**Tmtc2, Protein Tmtc2 in Rattus norvegicus**

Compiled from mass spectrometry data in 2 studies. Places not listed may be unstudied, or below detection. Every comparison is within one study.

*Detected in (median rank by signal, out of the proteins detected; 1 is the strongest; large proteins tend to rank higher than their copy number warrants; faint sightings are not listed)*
* INS-1E cells; #6900 of 10000 (1 study)

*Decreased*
* membrane-enriched fraction of rat L6 myoblast cell line differentiated into myotubes | 3 days of differentiation vs undifferentiated myoblasts | 1.6x (n=3)
* membrane-enriched fraction of rat L6 myoblast cell line differentiated into myotubes | 7-day myotubes vs undifferentiated myoblasts | 1.6x (n=3)

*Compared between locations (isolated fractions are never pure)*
* Rattus norvegicus INS-1E cells | membrane fraction vs total lysate | 2.1x higher (n=3)